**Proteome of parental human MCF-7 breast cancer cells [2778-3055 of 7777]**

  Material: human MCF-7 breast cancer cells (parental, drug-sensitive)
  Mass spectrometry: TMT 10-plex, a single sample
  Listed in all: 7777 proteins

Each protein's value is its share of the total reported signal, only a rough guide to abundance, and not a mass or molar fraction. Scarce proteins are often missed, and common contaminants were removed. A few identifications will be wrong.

  MED23 – Mediator of RNA polymerase II transcription subunit 23 — 73 ppm
  TGOLN2 – Trans-Golgi network integral membrane protein 2 — 73 ppm
  DHX33 – ATP-dependent RNA helicase DHX33 — 73 ppm
  XPNPEP1 – Xaa-Pro aminopeptidase 1 — 73 ppm
  SH3BGRL – Adapter SH3BGRL — 73 ppm
  CNOT3 – CCR4-NOT transcription complex subunit 3 — 73 ppm
  RPA2 – Replication protein A 32 kDa subunit — 73 ppm
  PFDN1 – Prefoldin subunit 1 — 73 ppm
  BTAF1 – TATA-binding protein-associated factor 172 — 73 ppm
  VAMP3 – Vesicle-associated membrane protein 3 — 73 ppm
  KIF15 – Kinesin-like protein KIF15 — 73 ppm
  MAN1A1 – Mannosyl-oligosaccharide 1,2-alpha-mannosidase IA — 73 ppm
  OSBPL9 – Oxysterol-binding protein-related protein 9 — 73 ppm
  IRF2BPL – Probable E3 ubiquitin-protein ligase IRF2BPL — 73 ppm
  LYRM7 – Complex III assembly factor LYRM7 — 73 ppm
  FZD6 – Frizzled-6 — 73 ppm
  ISOC2 – Isochorismatase domain-containing protein 2 — 73 ppm
  NDUFA8 – NADH dehydrogenase [ubiquinone] 1 alpha subcomplex subunit 8 — 73 ppm
  TRMT5 – tRNA (guanine(37)-N(1))-methyltransferase — 73 ppm
  RPP30 – Ribonuclease P protein subunit p30 — 73 ppm
  FLAD1 – FAD synthase — 73 ppm
  PAWR – PRKC apoptosis WT1 regulator protein — 73 ppm
  NR2F2 – COUP transcription factor 2 — 73 ppm
  ZNF384 – Zinc finger protein 384 — 72 ppm
  GABARAPL2 – Gamma-aminobutyric acid receptor-associated protein-like 2 — 72 ppm
  MCUR1 – Mitochondrial calcium uniporter regulator 1 — 72 ppm
  QRSL1 – Glutamyl-tRNA(Gln) amidotransferase subunit A, mitochondrial — 72 ppm
  ACAP2 – Arf-GAP with coiled-coil, ANK repeat and PH domain-containing protein 2 — 72 ppm
  CYB5B – Cytochrome b5 type B — 72 ppm
  NT5DC2 – 5'-nucleotidase domain-containing protein 2 — 72 ppm
  PRAF2 – PRA1 family protein 2 — 72 ppm
  CUL5 – Cullin-5 — 72 ppm
  POFUT2 – GDP-fucose protein O-fucosyltransferase 2 — 72 ppm
  TRIM16 – Tripartite motif-containing protein 16 — 72 ppm
  DERL1 – Derlin-1 — 72 ppm
  CTBP1 – C-terminal-binding protein 1 — 72 ppm
  BRMS1L – Breast cancer metastasis-suppressor 1-like protein — 72 ppm
  FANCD2 – Fanconi anemia group D2 protein — 72 ppm
  TEX264 – Testis-expressed protein 264 — 72 ppm
  UBR2 – E3 ubiquitin-protein ligase UBR2 — 72 ppm
  RDH14 – Retinol dehydrogenase 14 — 72 ppm
  CST3 – Cystatin-C — 72 ppm
  EPB41 – Protein 4.1 — 72 ppm
  APP – Amyloid-beta precursor protein — 72 ppm
  LSM2 – U6 snRNA-associated Sm-like protein LSm2 — 72 ppm
  MRPL4 – Large ribosomal subunit protein uL4m — 71 ppm
  POLA1 – DNA polymerase — 71 ppm
  RABEP1 – Rab GTPase-binding effector protein 1 — 71 ppm
  ITPRID2 – Protein ITPRID2 — 71 ppm
  PARD3 – Partitioning defective 3 homolog — 71 ppm
  WAPL – Wings apart-like protein homolog — 71 ppm
  RAP1GDS1 – Rap1 GTPase-GDP dissociation stimulator 1 — 71 ppm
  SFSWAP – Splicing factor, suppressor of white-apricot homolog — 71 ppm
  TEAD3 – Transcriptional enhancer factor TEF-5 — 71 ppm
  CDK4 – Cyclin-dependent kinase 4 — 71 ppm
  EED – Polycomb protein EED — 71 ppm
  CDKAL1 – Threonylcarbamoyladenosine tRNA methylthiotransferase — 71 ppm
  TUBGCP2 – Gamma-tubulin complex component 2 — 71 ppm
  CERT1 – Ceramide transfer protein — 71 ppm
  MRPS25 – Small ribosomal subunit protein mS25 — 71 ppm
  PRKRA – Interferon-inducible double-stranded RNA-dependent protein kinase activator A — 71 ppm
  VPS53 – Vacuolar protein sorting-associated protein 53 homolog — 71 ppm
  TRMT1L – tRNA (guanine(27)-N(2))-dimethyltransferase — 71 ppm
  DYNLL1 – Dynein light chain 1, cytoplasmic — 71 ppm
  MPST – 3-mercaptopyruvate sulfurtransferase — 71 ppm
  NGDN – Neuroguidin — 71 ppm
  TAOK1 – Serine/threonine-protein kinase TAO1 — 71 ppm
  PGLS – 6-phosphogluconolactonase — 71 ppm
  SLC39A6 – Zinc transporter ZIP6 — 71 ppm
  SLC25A20 – Mitochondrial carnitine/acylcarnitine carrier protein — 71 ppm
  PAIP1 – Polyadenylate-binding protein-interacting protein 1 — 71 ppm
  KPNA6 – Importin subunit alpha-7 — 71 ppm
  QNG1 – Queuosine 5'-phosphate N-glycosylase/hydrolase — 70 ppm
  COQ9 – Ubiquinone biosynthesis protein COQ9, mitochondrial — 70 ppm
  FHOD1 – FH1/FH2 domain-containing protein 1 — 70 ppm
  COPS7A – COP9 signalosome complex subunit 7a — 70 ppm
  PELO – Protein pelota homolog — 70 ppm
  CFAP20 – Cilia- and flagella-associated protein 20 — 70 ppm
  LXN – Latexin — 70 ppm
  GTF2F2 – General transcription factor IIF subunit 2 — 70 ppm
  ST14 – Suppressor of tumorigenicity 14 protein — 70 ppm
  SLC35A4 – SLC35A4 upstream open reading frame protein — 70 ppm
  HMGN4 – High mobility group nucleosome-binding domain-containing protein 4 — 70 ppm
  CDK7 – Cyclin-dependent kinase 7 — 70 ppm
  EXOSC7 – Exosome complex component RRP42 — 70 ppm
  GCLC – Glutamate--cysteine ligase catalytic subunit — 70 ppm
  GCA – Grancalcin — 70 ppm
  CNNM3 – Metal transporter CNNM3 — 70 ppm
  CRYBG1 – Beta/gamma crystallin domain-containing protein 1 — 70 ppm
  ERBIN – Erbin — 70 ppm
  HSCB – Iron-sulfur cluster co-chaperone protein HscB — 70 ppm
  ING5 – Inhibitor of growth protein 5 — 70 ppm
  C2CD5 – C2 domain-containing protein 5 — 70 ppm
  TBCE – Tubulin-specific chaperone E — 70 ppm
  RAB29 – Ras-related protein Rab-7L1 — 70 ppm
  EIF4A2 – Eukaryotic initiation factor 4A-II — 70 ppm
  TMCO1 – Calcium load-activated calcium channel — 70 ppm
  NCAPG2 – Condensin-2 complex subunit G2 — 70 ppm
  GPAA1 – GPI-anchor transamidase component GPAA1 — 70 ppm
  ARFGEF1 – Brefeldin A-inhibited guanine nucleotide-exchange protein 1 — 70 ppm
  UBFD1 – Ubiquitin domain-containing protein UBFD1 — 70 ppm
  CELSR2 – Cadherin EGF LAG seven-pass G-type receptor 2 — 70 ppm
  TBC1D5 – TBC1 domain family member 5 — 70 ppm
  UHRF2 – E3 ubiquitin-protein ligase UHRF2 — 69 ppm
  EMSY – BRCA2-interacting transcriptional repressor EMSY — 69 ppm
  TSPYL1 – Testis-specific Y-encoded-like protein 1 — 69 ppm
  ARMC1 – Armadillo repeat-containing protein 1 — 69 ppm
  PPP2R5E – Serine/threonine-protein phosphatase 2A 56 kDa regulatory subunit epsilon isoform — 69 ppm
  WDFY1 – WD repeat and FYVE domain-containing protein 1 — 69 ppm
  RBM45 – RNA-binding protein 45 — 69 ppm
  PAXBP1 – PAX3- and PAX7-binding protein 1 — 69 ppm
  RSRC1 – Serine/Arginine-related protein 53 — 69 ppm
  TMBIM6 – Bax inhibitor 1 — 69 ppm
  AMFR – E3 ubiquitin-protein ligase AMFR — 69 ppm
  SLC25A15 – Mitochondrial ornithine transporter 1 — 69 ppm
  CCDC22 – Coiled-coil domain-containing protein 22 — 69 ppm
  DOCK6 – Dedicator of cytokinesis protein 6 — 69 ppm
  EXOSC1 – Exosome complex component CSL4 — 69 ppm
  TUBB6 – Tubulin beta-6 chain — 69 ppm
  ATPAF2 – ATP synthase mitochondrial F1 complex assembly factor 2 — 69 ppm
  COG6 – Conserved oligomeric Golgi complex subunit 6 — 69 ppm
  TMED1 – Transmembrane emp24 domain-containing protein 1 — 69 ppm
  IGF2BP2 – Insulin-like growth factor 2 mRNA-binding protein 2 — 69 ppm
  PAPOLA – Poly(A) polymerase alpha — 69 ppm
  DTX3L – E3 ubiquitin-protein ligase DTX3L — 69 ppm
  NBN – Nibrin — 69 ppm
  PARP9 – Protein mono-ADP-ribosyltransferase PARP9 — 69 ppm
  MRPL21 – Large ribosomal subunit protein bL21m — 69 ppm
  CEP131 – Centrosomal protein of 131 kDa — 69 ppm
  CUL4A – Cullin-4A — 69 ppm
  NDUFB7 – NADH dehydrogenase [ubiquinone] 1 beta subcomplex subunit 7 — 68 ppm
  ZMYND11 – Zinc finger MYND domain-containing protein 11 — 68 ppm
  PIN1 – Peptidyl-prolyl cis-trans isomerase NIMA-interacting 1 — 68 ppm
  EPN1 – Epsin-1 — 68 ppm
  SBF1 – Myotubularin-related protein 5 — 68 ppm
  GYS1 – Glycogen [starch] synthase, muscle — 68 ppm
  NDUFB4 – NADH dehydrogenase [ubiquinone] 1 beta subcomplex subunit 4 — 68 ppm
  SMG1 – Serine/threonine-protein kinase SMG1 — 68 ppm
  TBL1XR1 – F-box-like/WD repeat-containing protein TBL1XR1 — 68 ppm
  FNBP4 – Formin-binding protein 4 — 68 ppm
  MRPS18A – 39S ribosomal protein S18a, mitochondrial — 68 ppm
  SLC27A3 – Solute carrier family 27 (Fatty acid transporter), member 3, isoform CRA_d — 68 ppm
  NUP37 – Nucleoporin Nup37 — 68 ppm
  NFKB1 – Nuclear factor NF-kappa-B p105 subunit — 68 ppm
  HID1 – Protein HID1 — 68 ppm
  MAP2K1 – Dual specificity mitogen-activated protein kinase kinase 1 — 68 ppm
  CYP20A1 – Cytochrome P450 20A1 — 68 ppm
  GNG5 – Guanine nucleotide-binding protein G(I)/G(S)/G(O) subunit gamma-5 — 68 ppm
  SCIN – Scinderin — 68 ppm
  CYCS – Cytochrome c — 68 ppm
  MPG – DNA-3-methyladenine glycosylase — 68 ppm
  CAVIN1 – Caveolae-associated protein 1 — 68 ppm
  MINK1 – Misshapen-like kinase 1 — 68 ppm
  ASAH1 – Ceramidase — 68 ppm
  HS2ST1 – Heparan sulfate 2-O-sulfotransferase 1 — 68 ppm
  KIF21A – Kinesin-like protein KIF21A — 68 ppm
  TTF2 – Transcription termination factor 2 — 68 ppm
  PTGR1 – Prostaglandin reductase 1 — 67 ppm
  CSNK1D – Casein kinase I isoform delta — 67 ppm
  ARFGEF3 – Brefeldin A-inhibited guanine nucleotide-exchange protein 3 — 67 ppm
  HBS1L – HBS1-like protein — 67 ppm
  PANK4 – 4'-phosphopantetheine phosphatase — 67 ppm
  UCHL3 – Ubiquitin carboxyl-terminal hydrolase isozyme L3 — 67 ppm
  SLC16A1 – Monocarboxylate transporter 1 — 67 ppm
  A0A087WV05 – c-Myc-binding protein — 67 ppm
  NFKB2 – Nuclear factor NF-kappa-B p100 subunit — 67 ppm
  FAF1 – FAS-associated factor 1 — 67 ppm
  CIP2A – Protein CIP2A — 67 ppm
  GPKOW – G-patch domain and KOW motifs-containing protein — 67 ppm
  HAGH – Hydroxyacylglutathione hydrolase, mitochondrial — 67 ppm
  SUMO1 – Small ubiquitin-related modifier 1 — 67 ppm
  ORC2 – Origin recognition complex subunit 2 — 67 ppm
  ABCB7 – Iron-sulfur clusters transporter ABCB7, mitochondrial — 67 ppm
  PCID2 – PCI domain-containing protein 2 — 67 ppm
  ECI2 – Enoyl-CoA delta isomerase 2, mitochondrial — 67 ppm
  USP3 – Ubiquitin carboxyl-terminal hydrolase 3 — 67 ppm
  TRMT1 – tRNA (guanine(26)-N(2))-dimethyltransferase — 67 ppm
  CAST – Calpain inhibitor — 67 ppm
  EXOC7 – Exocyst complex component 7 — 67 ppm
  CDC23 – Cell division cycle protein 23 homolog — 67 ppm
  ANO6 – Anoctamin — 67 ppm
  GREB1 – Protein GREB1 — 67 ppm
  APPBP2 – Amyloid protein-binding protein 2 — 67 ppm
  SYNPO2 – Synaptopodin-2 — 66 ppm
  PDE12 – 2',5'-phosphodiesterase 12 — 66 ppm
  FAHD2A – Oxaloacetate tautomerase FAHD2A, mitochondrial — 66 ppm
  NUTF2 – Nuclear transport factor 2 — 66 ppm
  NDC80 – Kinetochore protein NDC80 homolog — 66 ppm
  OXNAD1 – Oxidoreductase NAD-binding domain-containing protein 1 — 66 ppm
  ARL2 – ADP-ribosylation factor-like protein 2 — 66 ppm
  ABCA2 – ATP-binding cassette sub-family A member 2 — 66 ppm
  RABEP2 – Rab GTPase-binding effector protein 2 — 66 ppm
  REEP6 – Receptor expression-enhancing protein 6 — 66 ppm
  PRPF38A – Pre-mRNA-splicing factor 38A — 66 ppm
  GFUS – GDP-L-fucose synthase — 66 ppm
  MCU – Calcium uniporter protein, mitochondrial — 66 ppm
  ANAPC2 – Anaphase-promoting complex subunit 2 — 66 ppm
  BRD3 – Bromodomain-containing protein 3 — 66 ppm
  DYNC1LI2 – Cytoplasmic dynein 1 light intermediate chain 2 — 66 ppm
  PTPN2 – Tyrosine-protein phosphatase non-receptor type 2 — 66 ppm
  ANPEP – Aminopeptidase N — 66 ppm
  TMEM161A – Transmembrane protein 161A — 66 ppm
  HSPA13 – Heat shock 70 kDa protein 13 — 66 ppm
  COQ3 – Ubiquinone biosynthesis O-methyltransferase, mitochondrial — 66 ppm
  OCRL – Inositol polyphosphate 5-phosphatase OCRL — 66 ppm
  BRD7 – Bromodomain-containing protein 7 — 65 ppm
  GXYLT1 – Glucoside xylosyltransferase 1 — 65 ppm
  WASF2 – Actin-binding protein WASF2 — 65 ppm
  CSPG4 – Chondroitin sulfate proteoglycan 4 — 65 ppm
  PXMP4 – Peroxisomal membrane protein 4 — 65 ppm
  GET3 – ATPase GET3 — 65 ppm
  ISG20L2 – Interferon-stimulated 20 kDa exonuclease-like 2 — 65 ppm
  CCDC9 – Coiled-coil domain-containing protein 9 — 65 ppm
  GNPAT – Dihydroxyacetone phosphate acyltransferase — 65 ppm
  ABCA3 – Phospholipid-transporting ATPase ABCA3 — 65 ppm
  CHAF1B – Chromatin assembly factor 1 subunit B — 65 ppm
  ZYX – Zyxin — 65 ppm
  LYPLA1 – Acyl-protein thioesterase 1 — 65 ppm
  RSBN1L – Lysine-specific demethylase RSBN1L — 65 ppm
  SBNO1 – Protein strawberry notch homolog 1 — 65 ppm
  DNAJC19 – Mitochondrial import inner membrane translocase subunit TIM14 — 65 ppm
  TAOK2 – Serine/threonine-protein kinase TAO2 — 65 ppm
  SHMT1 – Serine hydroxymethyltransferase, cytosolic — 65 ppm
  TMEM126A – Transmembrane protein 126A — 65 ppm
  WDR44 – WD repeat-containing protein 44 — 65 ppm
  INTS8 – Integrator complex subunit 8 — 65 ppm
  EML3 – Echinoderm microtubule-associated protein-like 3 — 65 ppm
  HLA-C – HLA class I histocompatibility antigen, C alpha chain — 65 ppm
  EIF1 – Eukaryotic translation initiation factor 1 — 65 ppm
  SEMA3C – Semaphorin-3C — 65 ppm
  EP300 – Histone acetyltransferase p300 — 65 ppm
  ABCB8 – Mitochondrial potassium channel ATP-binding subunit — 65 ppm
  COPS5 – COP9 signalosome complex subunit 5 — 65 ppm
  ACP1 – Low molecular weight phosphotyrosine protein phosphatase — 65 ppm
  MSL1 – Male-specific lethal 1 homolog — 65 ppm
  MOB1B – MOB kinase activator 1B — 64 ppm
  NFYC – Nuclear transcription factor Y subunit gamma — 64 ppm
  PIP4K2A – Phosphatidylinositol 5-phosphate 4-kinase type-2 alpha — 64 ppm
  PHF23 – PHD finger protein 23 — 64 ppm
  BROX – BRO1 domain-containing protein BROX — 64 ppm
  CALCOCO2 – Calcium-binding and coiled-coil domain-containing protein 2 — 64 ppm
  TOR1A – Torsin-1A — 64 ppm
  SYNGR2 – Synaptogyrin-2 — 64 ppm
  MDK – Midkine — 64 ppm
  RNGTT – mRNA-capping enzyme — 64 ppm
  MSH3 – DNA mismatch repair protein Msh3 — 64 ppm
  NUMB – Protein numb homolog — 64 ppm
  PRMT6 – Protein arginine N-methyltransferase 6 — 64 ppm
  VCPIP1 – Deubiquitinating protein VCPIP1 — 64 ppm
  CYBA – Cytochrome b-245 light chain — 64 ppm
  KIAA0319L – Dyslexia-associated protein KIAA0319-like protein — 64 ppm
  AKR1C2 – Aldo-keto reductase family 1 member C2 — 64 ppm
  PLGRKT – Plasminogen receptor (KT) — 64 ppm
  EVL – Ena/VASP-like protein — 64 ppm
  CEMIP2 – Cell surface hyaluronidase CEMIP2 — 64 ppm
  ISCA1 – Iron-sulfur cluster assembly 1 homolog, mitochondrial — 64 ppm
  ZNF280C – Zinc finger protein 280C — 64 ppm
  TXNL4A – Thioredoxin-like protein 4A — 64 ppm
  ERAL1 – GTPase Era, mitochondrial — 64 ppm
  TAF9 – Transcription initiation factor TFIID subunit 9 — 64 ppm
  TAX1BP1 – Tax1-binding protein 1 — 64 ppm
  LMCD1 – LIM and cysteine-rich domains protein 1 — 64 ppm
  UBR7 – Putative E3 ubiquitin-protein ligase UBR7 — 63 ppm
  MCAT – Malonyl-CoA-acyl carrier protein transacylase, mitochondrial — 63 ppm
  SLU7 – Pre-mRNA-splicing factor SLU7 — 63 ppm
  AKR1C3 – Aldo-keto reductase family 1 member C3 — 63 ppm
  ACAD8 – Isobutyryl-CoA dehydrogenase, mitochondrial — 63 ppm
  RAP1A – Ras-related protein Rap-1A — 63 ppm
  VPS18 – Vacuolar protein sorting-associated protein 18 homolog — 63 ppm
  PEX3 – Peroxisomal biogenesis factor 3 — 63 ppm
  ACSS1 – Acetyl-coenzyme A synthetase 2-like, mitochondrial — 63 ppm
  RPS19BP1 – Active regulator of SIRT1 — 63 ppm
  MRPL30 – Large ribosomal subunit protein uL30m — 63 ppm
  ORC3 – Origin recognition complex subunit 3 — 63 ppm
  MGAT2 – Alpha-1,6-mannosyl-glycoprotein 2-beta-N-acetylglucosaminyltransferase — 63 ppm
  ARFGAP2 – ADP-ribosylation factor GTPase-activating protein 2 — 63 ppm
  PODXL – Podocalyxin — 63 ppm
  NTPCR – Cancer-related nucleoside-triphosphatase — 63 ppm